STAT5B, Signal transducer and activator of transcription, Chlorocebus sabaeus

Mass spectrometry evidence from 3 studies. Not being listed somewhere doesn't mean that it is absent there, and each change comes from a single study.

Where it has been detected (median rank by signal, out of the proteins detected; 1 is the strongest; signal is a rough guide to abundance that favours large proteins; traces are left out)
Vero E6 cells | #2800 of 6100 (1 study)
Vero E6 cells (Chlorocebus sabaeus with Severe acute respiratory syndrome coronavirus 2) | #2700 of 5300 (2 studies, 2700 to 2800)
COS-7 cells | #5100 of 7900 (1 study)